== Protein content of the lightest extracellular-vesicle density fraction from Alzheimer's disease human brain [1-387 of 3486] ==

Extracellular vesicles were isolated from postmortem frontal cortex, temporal cortex and hippocampus of people with Alzheimer's disease. The vesicles were separated by density gradient centrifugation into eight fractions. This page covers fraction 1, the lightest. Its protein content points to vesicles budding from the plasma membrane (microvesicles).

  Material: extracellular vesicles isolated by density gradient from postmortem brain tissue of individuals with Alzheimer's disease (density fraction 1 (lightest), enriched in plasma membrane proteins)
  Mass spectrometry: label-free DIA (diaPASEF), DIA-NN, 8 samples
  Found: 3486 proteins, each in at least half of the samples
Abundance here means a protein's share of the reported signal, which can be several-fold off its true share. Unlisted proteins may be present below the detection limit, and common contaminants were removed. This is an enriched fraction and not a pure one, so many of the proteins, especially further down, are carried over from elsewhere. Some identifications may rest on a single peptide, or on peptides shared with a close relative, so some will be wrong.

  PLP1, Myelin proteolipid protein [P60201] [3%]
  THY1, Thy-1 membrane glycoprotein [P04216] [2.5%]
  NPTN, Neuroplastin [Q9Y639] [2.1%]
  GNAO1, Guanine nucleotide-binding protein G(o) subunit alpha [P09471] [2.1%]
  GAPDH, Glyceraldehyde-3-phosphate dehydrogenase [P04406] [2%]
  BASP1, Brain acid soluble protein 1 [P80723] [1.5%]
  ATP1B1, Sodium/potassium-transporting ATPase subunit beta-1 [P05026] [1.4%]
  ENO1/ENO2/ENO3, Alpha-enolase [P06733] [1.3%]
  GNB1, Guanine nucleotide-binding protein G(I)/G(S)/G(T) subunit beta-1 [P62873] [1.1%]
  ALDOA, Fructose-bisphosphate aldolase A [P04075] [1.1%]
  GPM6A, Neuronal membrane glycoprotein M6-a [P51674] [0.98%]
  CRMP1/DPYSL3/DPYSL2, Dihydropyrimidinase-related protein 1 [Q14194] [0.89%]
  MDH1, Malate dehydrogenase, cytoplasmic [P40925] [0.85%]
  PRDX6, Peroxiredoxin-6 [P30041] [0.81%]
  ATP1A3, Sodium/potassium-transporting ATPase subunit alpha-3 [P13637] [0.81%]
  ATP1A1, Sodium/potassium-transporting ATPase subunit alpha-1 [P05023] [0.73%]
  FTL, Ferritin light chain [P02792] [0.69%]
  SOD1, Superoxide dismutase [Cu-Zn] [P00441] [0.64%]
  DPYSL2, Dihydropyrimidinase-related protein 2 [Q16555] [0.64%]
  RPS27A, Ubiquitin-ribosomal protein eS31 fusion protein [P62979] [0.63%]
  LDHB, L-lactate dehydrogenase B chain [P07195] [0.62%]
  TPI1, Triosephosphate isomerase [P60174] [0.58%]
  ANXA6, Annexin A6 [P08133] [0.56%]
  FTH1, Ferritin heavy chain [P02794] [0.55%]
  ANXA2, Annexin A2 [P07355] [0.49%]
  HSPA8, Heat shock cognate 71 kDa protein [P11142] [0.49%]
  OPCML, Opioid-binding protein/cell adhesion molecule [Q14982] [0.48%]
  SYT1, Synaptotagmin-1 [P21579] [0.47%]
  TUBA4A/TUBA8, Tubulin alpha-4A chain [P68366] [0.47%]
  GNB3/GNB1/GNB2/…, Guanine nucleotide-binding protein G(I)/G(S)/G(T) subunit beta-3 [P16520] [0.46%]
  ACTB/ACTG1, Actin, cytoplasmic 1 [P60709] [0.46%]
  ENO2, Gamma-enolase [P09104] [0.46%]
  ALDOC, Fructose-bisphosphate aldolase C [P09972] [0.44%]
  ATP6V0A1, V-type proton ATPase 116 kDa subunit a 1 [Q93050] [0.42%]
  PKM, Pyruvate kinase PKM [P14618] [0.41%]
  PEBP1, Phosphatidylethanolamine-binding protein 1 [P30086] [0.41%]
  CYCS, Cytochrome c [P99999] [0.4%]
  MOG, Myelin-oligodendrocyte glycoprotein [Q16653] [0.39%]
  MBP, Myelin basic protein [P02686] [0.39%]
  ANXA5, Annexin A5 [P08758] [0.37%]
  CNTN1, Contactin-1 [Q12860] [0.37%]
  RAC2/RAC3/RAC1, Ras-related C3 botulinum toxin substrate 2 [P15153] [0.37%]
  TUBB4A/TUBB4B/TUBB3, Tubulin beta-4A chain [P04350] [0.37%]
  CAMK2A, Calcium/calmodulin-dependent protein kinase type II subunit alpha [Q9UQM7] [0.35%]
  ANXA1, Annexin A1 [P04083] [0.35%]
  RAB6A/RAB6B, Ras-related protein Rab-6A [P20340] [0.33%]
  HSPA1A/HSPA1B, Heat shock 70 kDa protein 1A [P0DMV8] [0.31%]
  PRDX1, Peroxiredoxin-1 [Q06830] [0.31%]
  VSNL1, Visinin-like protein 1 [P62760] [0.31%]
  PRDX2, Peroxiredoxin-2 [P32119] [0.3%]
  GAP43, Neuromodulin [P17677] [0.3%]
  SYP, Synaptophysin [P08247] [0.3%]
  GDI1, Rab GDP dissociation inhibitor alpha [P31150] [0.29%]
  PGK1, Phosphoglycerate kinase 1 [P00558] [0.29%]
  TUBB2A/TUBB2B, Tubulin beta-2A chain [Q13885] [0.29%]
  LDHA/LDHB, L-lactate dehydrogenase A chain [P00338] [0.29%]
  ALB, Albumin [P02768] [0.29%]
  TUBB/TUBB4B/TUBB3/…, Tubulin beta chain [P07437] [0.29%]
  RHOC/RHOA, Rho-related GTP-binding protein RhoC [P08134] [0.28%]
  DPP6, A-type potassium channel modulatory protein DPP6 [P42658] [0.28%]
  SIRPA, Tyrosine-protein phosphatase non-receptor type substrate 1 [P78324] [0.28%]
  MDH2, Malate dehydrogenase, mitochondrial [P40926] [0.28%]
  GPM6B, Neuronal membrane glycoprotein M6-b [Q13491] [0.27%]
  B2M, Beta-2-microglobulin [P61769] [0.26%]
  PACSIN1, Protein kinase C and casein kinase substrate in neurons protein 1 [Q9BY11] [0.26%]
  GNAI1, Guanine nucleotide-binding protein G(i) subunit alpha-1 [P63096] [0.26%]
  ARF3/ARF1, ADP-ribosylation factor 3 [P61204] [0.26%]
  UCHL1, Ubiquitin carboxyl-terminal hydrolase isozyme L1 [P09936] [0.25%]
  CACNA2D1, Voltage-dependent calcium channel subunit alpha-2/delta-1 [P54289] [0.25%]
  SLC3A2, Amino acid transporter heavy chain SLC3A2 [P08195] [0.24%]
  DPYSL3, Dihydropyrimidinase-related protein 3 [Q14195] [0.23%]
  GPI, Glucose-6-phosphate isomerase [P06744] [0.23%]
  RAC1, Ras-related C3 botulinum toxin substrate 1 [P63000] [0.23%]
  MARCKS, Myristoylated alanine-rich C-kinase substrate [P29966] [0.23%]
  SNAP25, Synaptosomal-associated protein 25 [P60880] [0.22%]
  STX1B, Syntaxin-1B [P61266] [0.22%]
  SYT5/SYT1/SYT2, Synaptotagmin-5 [O00445] [0.22%]
  CNP, 2',3'-cyclic-nucleotide 3'-phosphodiesterase [P09543] [0.22%]
  CD47, Leukocyte surface antigen CD47 [Q08722] [0.21%]
  RHOA, Transforming protein RhoA [P61586] [0.21%]
  GNAI2, Guanine nucleotide-binding protein G(i) subunit alpha-2 [P04899] [0.21%]
  CDC42, Cell division control protein 42 homolog [P60953] [0.21%]
  ATP6V0C, V-type proton ATPase 16 kDa proteolipid subunit c [P27449] [0.21%]
  ATP2B4, Plasma membrane calcium-transporting ATPase 4 [P23634] [0.21%]
  ATP4A, Potassium-transporting ATPase alpha chain 1 [P20648] [0.21%, detected in 5 of 8]
  ATP2B1/ATP2B4, Plasma membrane calcium-transporting ATPase 1 [P20020] [0.21%]
  CD59, CD59 glycoprotein [P13987] [0.2%]
  RAP1B/RAP1A, Ras-related protein Rap-1b [P61224] [0.19%]
  PGAM2/PGAM1, Phosphoglycerate mutase 2 [P15259] [0.19%]
  CNTNAP1, Contactin-associated protein 1 [P78357] [0.19%]
  RAB7A, Ras-related protein Rab-7a [P51149] [0.19%]
  TUBA1A, Tubulin alpha-1A chain [Q71U36] [0.19%]
  ACTBL2, Beta-actin-like protein 2 [Q562R1] [0.19%]
  ENPP6, Glycerophosphocholine cholinephosphodiesterase ENPP6 [Q6UWR7] [0.19%]
  VCP, Transitional endoplasmic reticulum ATPase [P55072] [0.19%]
  NCAM1, Neural cell adhesion molecule 1 [P13591] [0.18%]
  SLC25A5/SLC25A4/SLC25A6, ADP/ATP translocase 2 [P05141] [0.18%]
  STX1A, Syntaxin-1A [Q16623] [0.18%]
  EZR/MSN/RDX, Ezrin [P15311] [0.18%]
  STXBP1, Syntaxin-binding protein 1 [P61764] [0.18%]
  YWHAZ, 14-3-3 protein zeta/delta [P63104] [0.18%]
  SNAP91/PICALM, Clathrin coat assembly protein AP180 [O60641] [0.18%]
  YWHAE, 14-3-3 protein epsilon [P62258] [0.18%]
  ENTPD2, Ectonucleoside triphosphate diphosphohydrolase 2 [Q9Y5L3] [0.18%]
  RAB1B, Ras-related protein Rab-1B [Q9H0U4] [0.17%]
  SYNGR1, Synaptogyrin-1 [O43759] [0.17%]
  PPIA, Peptidyl-prolyl cis-trans isomerase A [P62937] [0.17%]
  SLC1A3/SLC1A6, Excitatory amino acid transporter 1 [P43003] [0.17%]
  DBI, Acyl-CoA-binding protein [P07108] [0.17%]
  SV2A, Synaptic vesicle glycoprotein 2A [Q7L0J3] [0.17%]
  PARK7, Parkinson disease protein 7 [Q99497] [0.17%]
  GOT1, Aspartate aminotransferase, cytoplasmic [P17174] [0.17%]
  RHOB, Rho-related GTP-binding protein RhoB [P62745] [0.17%]
  SLC6A1, Sodium- and chloride-dependent GABA transporter 1 [P30531] [0.16%]
  MAPT, Microtubule-associated protein tau [P10636] [0.16%]
  TUBB4B/TUBB2A/TUBB2B, Tubulin beta-4B chain [P68371] [0.16%]
  STOM, Stomatin [P27105] [0.16%]
  ATP6AP1, V-type proton ATPase subunit S1 [Q15904] [0.16%]
  GSN, Gelsolin [P06396] [0.16%]
  SPTAN1, Spectrin alpha chain, non-erythrocytic 1 [Q13813] [0.15%]
  TSPAN7, Tetraspanin-7 [P41732] [0.15%]
  POTEI/ACTG2/ACTA1, POTE ankyrin domain family member I [P0CG38] [0.15%]
  GLUD1, Glutamate dehydrogenase 1, mitochondrial [P00367] [0.15%]
  RAB1A/RAB1B, Ras-related protein Rab-1A [P62820] [0.15%]
  TUBB3, Tubulin beta-3 chain [Q13509] [0.15%]
  GLUL, Glutamine synthetase [P15104] [0.15%]
  ATP6V1A, V-type proton ATPase catalytic subunit A [P38606] [0.15%]
  DLD, Dihydrolipoyl dehydrogenase, mitochondrial [P09622] [0.15%]
  GOT2, Aspartate aminotransferase, mitochondrial [P00505] [0.15%]
  GSTP1, Glutathione S-transferase P [P09211] [0.15%]
  NHERF1, Na(+)/H(+) exchange regulatory cofactor NHE-RF1 [O14745] [0.15%]
  CADM3, Cell adhesion molecule 3 [Q8N126] [0.15%]
  VAMP2/VAMP3, Vesicle-associated membrane protein 2 [P63027] [0.14%]
  PRRT2, Proline-rich transmembrane protein 2 [Q7Z6L0] [0.14%]
  SLC1A2, Excitatory amino acid transporter 2 [P43004] [0.14%]
  CD9, CD9 antigen [P21926] [0.14%]
  HSPA1L, Heat shock 70 kDa protein 1-like [P34931] [0.14%]
  TKT, Transketolase [P29401] [0.14%]
  SLC25A3, Solute carrier family 25 member 3 [Q00325] [0.14%]
  SOD2, Superoxide dismutase [Mn], mitochondrial [P04179] [0.14%]
  DDT, D-dopachrome decarboxylase [P30046] [0.14%]
  GDI2, Rab GDP dissociation inhibitor beta [P50395] [0.14%]
  CA4, Carbonic anhydrase 4 [P22748] [0.14%]
  SYN1/SYN2, Synapsin-1 [P17600] [0.13%]
  PYGB, Glycogen phosphorylase, brain form [P11216] [0.13%]
  ATP2B2, Plasma membrane calcium-transporting ATPase 2 [Q01814] [0.13%]
  DNAJC5, DnaJ homolog subfamily C member 5 [Q9H3Z4] [0.13%]
  NT5E, 5'-nucleotidase [P21589] [0.13%]
  SYNGR3, Synaptogyrin-3 [O43761] [0.13%]
  GNAS, Guanine nucleotide-binding protein G(s) subunit alpha isoforms XLas [Q5JWF2] [0.13%]
  NME1/NME2, Nucleoside diphosphate kinase A [P15531] [0.13%]
  PPP3CB/PPP3CA, Serine/threonine-protein phosphatase 2B catalytic subunit beta isoform [P16298] [0.13%]
  QDPR, Dihydropteridine reductase [P09417] [0.13%]
  SLC44A1, Choline transporter-like protein 1 [Q8WWI5] [0.12%]
  NDRG2, Protein NDRG2 [Q9UN36] [0.12%]
  SEPTIN7, Septin-7 [Q16181] [0.12%]
  SYN2, Synapsin-2 [Q92777] [0.12%]
  NAPB, Beta-soluble NSF attachment protein [Q9H115] [0.12%]
  ATP6V0D1, V-type proton ATPase subunit d 1 [P61421] [0.12%]
  PFN2, Profilin-2 [P35080] [0.11%]
  SLC17A7/SLC17A6, Vesicular glutamate transporter 1 [Q9P2U7] [0.11%]
  ATP1A2, Sodium/potassium-transporting ATPase subunit alpha-2 [P50993] [0.11%]
  RAP2A/RAP2B/RAP2C, Ras-related protein Rap-2a [P10114] [0.11%]
  CDH13, Cadherin-13 [P55290] [0.11%]
  SPTBN1, Spectrin beta chain, non-erythrocytic 1 [Q01082] [0.11%]
  AKR1B1, Aldo-keto reductase family 1 member B1 [P15121] [0.11%]
  ATP6V1B1/ATP6V1B2, V-type proton ATPase subunit B, kidney isoform [P15313] [0.11%]
  RAB3A, Ras-related protein Rab-3A [P20336] [0.11%]
  HSP90AA1, Heat shock protein HSP 90-alpha [P07900] [0.11%]
  CLTC, Clathrin heavy chain 1 [Q00610] [0.11%]
  TUBB6, Tubulin beta-6 chain [Q9BUF5] [0.1%, detected in 7 of 8]
  ANXA4, Annexin A4 [P09525] [0.1%]
  GSTM2, Glutathione S-transferase Mu 2 [P28161] [0.1%]
  GNB4, Guanine nucleotide-binding protein subunit beta-4 [Q9HAV0] [0.1%]
  YWHAG, 14-3-3 protein gamma [P61981] [0.1%]
  GSTO1, Glutathione S-transferase omega-1 [P78417] [0.1%]
  ACO2, Aconitate hydratase, mitochondrial [Q99798] [0.1%]
  CKB, Creatine kinase B-type [P12277] [0.1%]
  ACTN4/ACTN1, Alpha-actinin-4 [O43707] [0.1%]
  CA2, Carbonic anhydrase 2 [P00918] [0.1%]
  SLC1A4, Neutral amino acid transporter A [P43007] [0.1%]
  AHCY, Adenosylhomocysteinase [P23526] [0.099%]
  ARF4/ARF5, ADP-ribosylation factor 4 [P18085] [0.099%]
  YWHAQ/YWHAB/YWHAZ, 14-3-3 protein theta [P27348] [0.098%]
  ATP6V1B2, V-type proton ATPase subunit B, brain isoform [P21281] [0.098%]
  SLC8A2, Sodium/calcium exchanger 2 [Q9UPR5] [0.098%]
  GNAI3, Guanine nucleotide-binding protein G(i) subunit alpha-3 [P08754] [0.098%]
  CD81, CD81 antigen [P60033] [0.097%]
  GDA, Guanine deaminase [Q9Y2T3] [0.097%]
  SIRT2, NAD-dependent protein deacetylase sirtuin-2 [Q8IXJ6] [0.096%]
  SEPTIN2, Septin-2 [Q15019] [0.096%]
  SNCA/SNCB, Alpha-synuclein [P37840] [0.095%]
  TF, Serotransferrin [P02787] [0.094%]
  NDRG4, Protein NDRG4 [Q9ULP0] [0.094%]
  PGAM1, Phosphoglycerate mutase 1 [P18669] [0.093%]
  LGALS1, Galectin-1 [P09382] [0.09%]
  HPCAL1/NCALD/HPCA, Hippocalcin-like protein 1 [P37235] [0.089%]
  CTSD, Cathepsin D [P07339] [0.089%]
  RALA, Ras-related protein Ral-A [P11233] [0.089%]
  MAP1B, Microtubule-associated protein 1B [P46821] [0.089%]
  ATP8A1, Phospholipid-transporting ATPase IA [Q9Y2Q0] [0.089%]
  ALDH7A1, Alpha-aminoadipic semialdehyde dehydrogenase [P49419] [0.088%]
  PFKM, ATP-dependent 6-phosphofructokinase, muscle type [P08237] [0.087%]
  GNAQ, Guanine nucleotide-binding protein G(q) subunit alpha [P50148] [0.087%]
  CPNE5, Copine-5 [Q9HCH3] [0.086%]
  APOD, Apolipoprotein D [P05090] [0.085%]
  PLSCR4, Phospholipid scramblase 4 [Q9NRQ2] [0.085%]
  NCALD, Neurocalcin-delta [P61601] [0.083%]
  TAGLN3, Transgelin-3 [Q9UI15] [0.083%]
  NPEPPS, Puromycin-sensitive aminopeptidase [P55786] [0.083%]
  CNDP2, Cytosolic non-specific dipeptidase [Q96KP4] [0.082%]
  HK1, Hexokinase-1 [P19367] [0.081%]
  AP2B1, AP-2 complex subunit beta [P63010] [0.081%]
  ALDH2, Aldehyde dehydrogenase, mitochondrial [P05091] [0.08%]
  DDAH1, N(G),N(G)-dimethylarginine dimethylaminohydrolase 1 [O94760] [0.08%]
  ATP1B3, Sodium/potassium-transporting ATPase subunit beta-3 [P54709] [0.079%]
  MAOB, Amine oxidase [flavin-containing] B [P27338] [0.078%]
  RAB11A/RAB11B, Ras-related protein Rab-11A [P62491] [0.078%]
  ATP2B3, Plasma membrane calcium-transporting ATPase 3 [Q16720] [0.078%]
  AP2A2/AP2A1, AP-2 complex subunit alpha-2 [O94973] [0.077%]
  ADH5, Alcohol dehydrogenase class-3 [P11766] [0.077%]
  PFN1, Profilin-1 [P07737] [0.077%]
  YWHAB, 14-3-3 protein beta/alpha [P31946] [0.076%]
  GNB2, Guanine nucleotide-binding protein G(I)/G(S)/G(T) subunit beta-2 [P62879] [0.074%]
  GPR37L1, G-protein coupled receptor 37-like 1 [O60883] [0.074%]
  AP2M1, AP-2 complex subunit mu [Q96CW1] [0.073%]
  DPYSL5, Dihydropyrimidinase-related protein 5 [Q9BPU6] [0.073%]
  ANXA11, Annexin A11 [P50995] [0.073%]
  TMT1A, Thiol S-methyltransferase TMT1A [Q9H8H3] [0.073%]
  VAPA, Vesicle-associated membrane protein-associated protein A [Q9P0L0] [0.072%]
  HPRT1, Hypoxanthine-guanine phosphoribosyltransferase [P00492] [0.072%]
  CRYAB, Alpha-crystallin B chain [P02511] [0.072%]
  BSG, Basigin [P35613] [0.071%]
  CPNE3, Copine-3 [O75131] [0.071%]
  SYNPR, Synaptoporin [Q8TBG9] [0.071%]
  HSPA2, Heat shock-related 70 kDa protein 2 [P54652] [0.071%]
  S100B, Protein S100-B [P04271] [0.071%]
  S100A10, Protein S100-A10 [P60903] [0.071%]
  AQP4, Aquaporin-4 [P55087] [0.071%]
  HSPD1, 60 kDa heat shock protein, mitochondrial [P10809] [0.07%]
  HINT1, Adenosine 5'-monophosphoramidase HINT1 [P49773] [0.07%]
  GNG12, Guanine nucleotide-binding protein G(I)/G(S)/G(O) subunit gamma-12 [Q9UBI6] [0.07%]
  ANK2, Ankyrin-2 [Q01484] [0.069%]
  SEPTIN6/SEPTIN11, Septin-6 [Q14141] [0.068%]
  LAMP2, Lysosome-associated membrane glycoprotein 2 [P13473] [0.068%]
  ATP1B2, Sodium/potassium-transporting ATPase subunit beta-2 [P14415] [0.068%]
  ATP6V1E1, V-type proton ATPase subunit E 1 [P36543] [0.068%]
  AHCYL1/AHCYL2, S-adenosylhomocysteine hydrolase-like protein 1 [O43865] [0.067%]
  NAPA, Alpha-soluble NSF attachment protein [P54920] [0.067%]
  ESD, S-formylglutathione hydrolase [P10768] [0.067%]
  SLC2A3, Solute carrier family 2, facilitated glucose transporter member 3 [P11169] [0.067%]
  RIDA, 2-iminobutanoate/2-iminopropanoate deaminase [P52758] [0.067%]
  LANCL1, Glutathione S-transferase LANCL1 [O43813] [0.066%]
  CFL1/CFL2, Cofilin-1 [P23528] [0.066%]
  FABP3, Fatty acid-binding protein, heart [P05413] [0.066%]
  VAT1, Synaptic vesicle membrane protein VAT-1 homolog [Q99536] [0.066%]
  PGD, 6-phosphogluconate dehydrogenase, decarboxylating [P52209] [0.066%]
  CAND1, Cullin-associated NEDD8-dissociated protein 1 [Q86VP6] [0.066%]
  HAGH, Hydroxyacylglutathione hydrolase, mitochondrial [Q16775] [0.065%]
  IGHG1, Immunoglobulin heavy constant gamma 1 [P01857] [0.065%]
  SEPTIN3, Neuronal-specific septin-3 [Q9UH03] [0.064%]
  LY6H, Lymphocyte antigen 6H [O94772] [0.064%]
  CAPZB, F-actin-capping protein subunit beta [P47756] [0.064%]
  TUBAL3/TUBA4A, Tubulin alpha chain-like 3 [A6NHL2] [0.064%]
  SERPINB6, Serpin B6 [P35237] [0.064%]
  SH3GL2, Endophilin-A1 [Q99962] [0.063%]
  ANXA7, Annexin A7 [P20073] [0.063%]
  FLOT1, Flotillin-1 [O75955] [0.063%]
  DYNLL1, Dynein light chain 1, cytoplasmic [P63167] [0.063%]
  NFASC, Neurofascin [O94856] [0.063%]
  PDIA3, Protein disulfide-isomerase A3 [P30101] [0.063%]
  PRKCA, Protein kinase C alpha type [P17252] [0.062%]
  MAP6, Microtubule-associated protein 6 [Q96JE9] [0.062%]
  MAPK1, Mitogen-activated protein kinase 1 [P28482] [0.062%]
  CPNE8/CPNE9/CPNE5, Copine-8 [Q86YQ8] [0.062%]
  CAPN5, Calpain-5 [O15484] [0.062%]
  CLTCL1/CLTC, Clathrin heavy chain 2 [P53675] [0.062%]
  LSAMP, Limbic system-associated membrane protein [Q13449] [0.062%]
  DGKI, Diacylglycerol kinase iota [O75912] [0.062%]
  SELENBP1, Methanethiol oxidase [Q13228] [0.061%]
  F3, Tissue factor [P13726] [0.061%]
  SV2B, Synaptic vesicle glycoprotein 2B [Q7L1I2] [0.061%]
  HSPA5, Endoplasmic reticulum chaperone BiP [P11021] [0.061%]
  HPCAL4, Hippocalcin-like protein 4 [Q9UM19] [0.06%]
  CYRIB, CYFIP-related Rac1 interactor B [Q9NUQ9] [0.06%]
  RAB15, Ras-related protein Rab-15 [P59190] [0.06%]
  CA1, Carbonic anhydrase 1 [P00915] [0.06%]
  CRYM, Ketimine reductase mu-crystallin [Q14894] [0.059%]
  NCAM2, Neural cell adhesion molecule 2 [O15394] [0.059%]
  CXADR, Coxsackievirus and adenovirus receptor [P78310] [0.059%]
  BIN1/AMPH, Myc box-dependent-interacting protein 1 [O00499] [0.059%]
  ABI2, Abl interactor 2 [Q9NYB9] [0.059%]
  HSPA9, Stress-70 protein, mitochondrial [P38646] [0.058%]
  ATP6V1G2, V-type proton ATPase subunit G 2 [O95670] [0.058%]
  CSTB, Cystatin-B [P04080] [0.058%]
  SLC44A2, Choline transporter-like protein 2 [Q8IWA5] [0.058%]
  PDXP, Chronophin [Q96GD0] [0.058%]
  MBLAC2, Acyl-coenzyme A thioesterase MBLAC2 [Q68D91] [0.058%]
  TXN, Thioredoxin [P10599] [0.057%]
  SPTBN2/SPTB/SPTBN1, Spectrin beta chain, non-erythrocytic 2 [O15020] [0.057%]
  FSCN1, Fascin [Q16658] [0.057%]
  PPP2CB/PPP2CA, Serine/threonine-protein phosphatase 2A catalytic subunit beta isoform [P62714] [0.056%]
  MYADM, Myeloid-associated differentiation marker [Q96S97] [0.056%]
  RAB2A/RAB2B, Ras-related protein Rab-2A [P61019] [0.056%]
  ALDH9A1, 4-trimethylaminobutyraldehyde dehydrogenase [P49189] [0.055%]
  NME2, Nucleoside diphosphate kinase B [P22392] [0.055%]
  PRDX3, Thioredoxin-dependent peroxide reductase, mitochondrial [P30048] [0.055%]
  RAB14, Ras-related protein Rab-14 [P61106] [0.055%]
  ITGB8, Integrin beta-8 [P26012] [0.054%]
  PPP3CA, Protein phosphatase 3 catalytic subunit alpha [Q08209] [0.054%]
  RAP2B, Ras-related protein Rap-2b [P61225] [0.054%]
  NCS1, Neuronal calcium sensor 1 [P62166] [0.054%]
  CPLX2, Complexin-2 [Q6PUV4] [0.054%]
  SEPTIN11, Septin-11 [Q9NVA2] [0.053%]
  MT2A/MT1E/MT1G/…, Metallothionein-2 [P02795] [0.053%]
  PCMT1, Protein-L-isoaspartate(D-aspartate) O-methyltransferase [P22061] [0.053%]
  KRAS, GTPase KRas [P01116] [0.052%]
  RAB5B, Ras-related protein Rab-5B [P61020] [0.052%]
  TALDO1, Transaldolase [P37837] [0.052%]
  MIF, Macrophage migration inhibitory factor [P14174] [0.051%]
  MAPK3/MAPK1, Mitogen-activated protein kinase 3 [P27361] [0.051%]
  PSAT1, Phosphoserine aminotransferase [Q9Y617] [0.051%]
  SLC2A1, Solute carrier family 2, facilitated glucose transporter member 1 [P11166] [0.051%]
  TPPP, Tubulin polymerization-promoting protein [O94811] [0.051%]
  ATP6V1H, V-type proton ATPase subunit H [Q9UI12] [0.051%]
  ATP5MF, ATP synthase F(0) complex subunit f, mitochondrial [P56134] [0.051%]
  CBR1, Carbonyl reductase [NADPH] 1 [P16152] [0.05%]
  PGM1, Phosphoglucomutase-1 [P36871] [0.05%]
  MGST3, Glutathione S-transferase 3, mitochondrial [O14880] [0.05%]
  IGSF8, Immunoglobulin superfamily member 8 [Q969P0] [0.05%]
  TMEM30A, Cell cycle control protein 50A [Q9NV96] [0.05%]
  DPP10, Inactive dipeptidyl peptidase 10 [Q8N608] [0.049%]
  MARCKSL1, MARCKS-related protein [P49006] [0.049%]
  RAP1A, Ras-related protein Rap-1A [P62834] [0.049%]
  LAP3, Cytosol aminopeptidase [P28838] [0.049%]
  CP, Ceruloplasmin [P00450] [0.049%]
  STMN1, Stathmin [P16949] [0.049%]
  ITGB1, Integrin beta-1 [P05556] [0.048%]
  RAB5A/RAB5C/RAB5B, Ras-related protein Rab-5A [P20339] [0.048%]
  RAB8B, Ras-related protein Rab-8B [Q92930] [0.048%]
  FXYD6, FXYD domain-containing ion transport regulator 6 [Q9H0Q3] [0.048%]
  ABAT, 4-aminobutyrate aminotransferase, mitochondrial [P80404] [0.048%]
  INPP5A, Inositol polyphosphate-5-phosphatase A [Q14642] [0.048%]
  HEPACAM, Hepatic and glial cell adhesion molecule [Q14CZ8] [0.047%]
  TPPP3, Tubulin polymerization-promoting protein family member 3 [Q9BW30] [0.047%]
  RAB5C, Ras-related protein Rab-5C [P51148] [0.047%]
  FLOT2, Flotillin-2 [Q14254] [0.046%]
  MPI, Mannose-6-phosphate isomerase [P34949] [0.046%]
  S100A1, Protein S100-A1 [P23297] [0.046%]
  HP, Haptoglobin [P00738] [0.046%]
  CANX, Calnexin [P27824] [0.046%]
  TUBA8, Tubulin alpha-8 chain [Q9NY65] [0.046%]
  CLU, Clusterin [P10909] [0.046%]
  NUTF2, Nuclear transport factor 2 [P61970] [0.046%]
  PSMB2, Proteasome subunit beta type-2 [P49721] [0.045%]
  NRN1, Neuritin [Q9NPD7] [0.045%]
  CPNE6, Copine-6 [O95741] [0.045%]
  GABBR2, Gamma-aminobutyric acid type B receptor subunit 2 [O75899] [0.045%]
  LYNX1, Ly-6/neurotoxin-like protein 1 [P0DP58] [0.045%]
  SRI, Sorcin [P30626] [0.045%]
  FKBP1A, Peptidyl-prolyl cis-trans isomerase FKBP1A [P62942] [0.045%]
  CTSB, Cathepsin B [P07858] [0.045%]
  EEF1A2, Elongation factor 1-alpha 2 [Q05639] [0.045%]
  AP2A1, AP-2 complex subunit alpha-1 [O95782] [0.045%]
  CBR3/CBR1, Carbonyl reductase [NADPH] 3 [O75828] [0.045%]
  NDRG1, Protein NDRG1 [Q92597] [0.044%]
  TNR, Tenascin-R [Q92752] [0.044%]
  PEA15, Astrocytic phosphoprotein PEA-15 [Q15121] [0.044%]
  HSPA4, Heat shock 70 kDa protein 4 [P34932] [0.044%]
  GFAP, Glial fibrillary acidic protein [P14136] [0.044%]
  ATP5F1A, ATP synthase F(1) complex subunit alpha, mitochondrial [P25705] [0.044%]
  GSTM1/GSTM5/GSTM4, Glutathione S-transferase Mu 1 [P09488] [0.044%]
  PSMA1, Proteasome subunit alpha type-1 [P25786] [0.044%]
  KCTD12, BTB/POZ domain-containing protein KCTD12 [Q96CX2] [0.044%]
  EPHX1, Epoxide hydrolase 1 [P07099] [0.044%]
  BCAS1, Breast carcinoma-amplified sequence 1 [O75363] [0.043%]
  LGALSL, Galectin-related protein [Q3ZCW2] [0.043%]
  NTM, Neurotrimin [Q9P121] [0.043%]
  SLC25A4, ADP/ATP translocase 1 [P12235] [0.043%]
  SCRN1, Secernin-1 [Q12765] [0.043%]
  RAB33B, Ras-related protein Rab-33B [Q9H082] [0.043%, detected in 7 of 8]
  MAL2, Protein MAL2 [Q969L2] [0.043%]
  IMPA1, Inositol monophosphatase 1 [P29218] [0.042%]
  GABBR1, Gamma-aminobutyric acid type B receptor subunit 1 [Q9UBS5] [0.042%]
  C11orf54, Ester hydrolase C11orf54 [Q9H0W9] [0.042%]
  SNCB, Beta-synuclein [Q16143] [0.042%]
  WDR1, WD repeat-containing protein 1 [O75083] [0.042%]

Myelin proteins (PLP1, MBP, MOG), neuronal surface glycoproteins (THY1, neuroplastin, OPCML) and Na+/K+-ATPase subunits rank high, consistent with membranes of oligodendrocytes and neurons.